# AsnC family transcriptional regulator (PP_4776), Pseudomonas putida

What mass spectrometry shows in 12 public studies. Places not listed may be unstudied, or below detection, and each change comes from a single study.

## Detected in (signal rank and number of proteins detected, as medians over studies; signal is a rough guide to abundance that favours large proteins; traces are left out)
cultured cells: rank 1100 of 2100 (12 studies, middle half 830 to 1100)

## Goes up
isoprenol vs no isoprenol [Pseudomonas putida KT2440 strain HGL0640 cultured in M9 glucose medium]: 1.5-fold (n=3)

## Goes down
1 g/L isoprenol vs no isoprenol [Pseudomonas putida KT2440 carrying an empty vector]: 6.4-fold (n=4)
CRISPRi PP_0368+PP_0812+PP_0813+PP_0815 vs control strain [Pseudomonas putida KT2440 CRISPRi strains engineered for isoprenol production]: 1.6-fold (n=3)
CRISPRi PP_0368+PP_0812+PP_0815+PP_2136 vs control strain [Pseudomonas putida KT2440 CRISPRi strains engineered for isoprenol production]: 1.6-fold (n=3)
CRISPRi PP_0812+PP_0815+PP_4189 vs control strain [Pseudomonas putida KT2440 CRISPRi strains engineered for isoprenol production]: 1.5-fold (n=3)
50 uM PQQ vs DMSO, start-phase culture [Pseudomonas putida KT2440 cells]: 2.1-fold (n=4)